PABPC1 (Polyadenylate-binding protein), Sus scrofa

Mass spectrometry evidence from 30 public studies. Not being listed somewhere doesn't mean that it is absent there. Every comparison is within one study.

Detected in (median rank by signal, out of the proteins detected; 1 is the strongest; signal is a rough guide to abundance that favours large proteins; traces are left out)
pituitary gland [rank 150 of 6400 (1 study)]
IPEC-J2 cells (Sus scrofa with Salmonella enterica) [rank 120 of 2100 (1 study)]
granulosa cells [rank 160 of 3100 (1 study)]
IPEC-J2 cells [rank 130 of 2000 (1 study)]
pancreas [rank 250 of 6500 (2 studies, 130 to 370)]
pancreatic ductal organoids [rank 320 of 8300 (1 study)]
endometrium [rank 310 of 5100 (1 study)]
airway leukocytes [rank 220 of 2400 (1 study)]
jejunum (Sus scrofa domesticus with Porcine epidemic diarrhea virus) [rank 170 of 1300 (1 study)]
lung [rank 320 of 4200 (2 studies, 290 to 340)]
anterior pituitary cells [rank 430 of 6400 (1 study)]
peripheral blood mononuclear cells [rank 290 of 2800 (1 study)]
duodenum [rank 350 of 3500 (1 study)]
jejunum [rank 220 of 1300 (1 study)]
distal colon [rank 340 of 3200 (1 study)]
lung lower lobe [rank 360 of 3200 (1 study)]
lung upper lobe [rank 370 of 2900 (1 study)]
cerebral cortex [rank 550 of 4600 (1 study)]
liver [rank 500 of 3700 (2 studies, 440 to 550)]
lung [rank 620 of 4600 (1 study)]
cecum [rank 580 of 3500 (1 study)]
kidney [rank 570 of 3300 (1 study)]
proximal colon [rank 580 of 3500 (1 study)]
stomach pylorus [rank 550 of 3000 (1 study)]
caudate nucleus [rank 770 of 5100 (1 study)]
vocal fold [rank 540 of 1600 (1 study)]
right atrium [rank 990 of 5200 (1 study)]
left ventricle [rank 1000 of 5000 (1 study)]
jejunum [rank 840 of 3500 (1 study)]
artery [rank 670 of 2100 (1 study)]
left atrium [rank 1100 of 5200 (1 study)]
longissimus dorsi muscle [rank 1100 of 5100 (1 study)]
right ventricle [rank 1200 of 5000 (1 study)]
stomach fundus [rank 860 of 2400 (1 study)]
breast [rank 850 of 2200 (1 study)]
heart left ventricle [rank 1400 of 3500 (1 study)]
ileum [rank 1500 of 3300 (1 study)]
skeletal muscle [rank 1700 of 3000 (1 study)]
heart [rank 1600 of 2400 (1 study)]

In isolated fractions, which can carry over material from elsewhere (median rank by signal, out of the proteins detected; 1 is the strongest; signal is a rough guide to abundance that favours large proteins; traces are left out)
small intestine, decellularized extracellular matrix [rank 58 of 730 (1 study)]
stomach, decellularized extracellular matrix [rank 150 of 660 (1 study)]
liver, microsomes [rank 410 of 1800 (1 study)]
liver, microsomes [rank 450 of 1600 (1 study)]
artery, decellularized extracellular matrix [rank 570 of 2400 (1 study)]

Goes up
abdominal sepsis with early APRV vs sham laparotomy [blood plasma of female Yorkshire pigs depleted of abundant proteins, 36 h into the experiment]: 2.4-fold (n=4)
Duchenne muscular dystrophy model (DMD exon 52 deletion) vs wild type [skeletal muscle (tibialis cranialis) of 3.5-month-old pigs]: 2-fold (n=3)

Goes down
6 months vs 0 months old, large-body Lijiang pigs [longissimus dorsi muscle of large-body Lijiang pigs]: 2.9-fold (n=3)
6 months vs 0 months old, small-body Lijiang pigs [longissimus dorsi muscle of small-body Lijiang pigs]: 2.3-fold (n=3)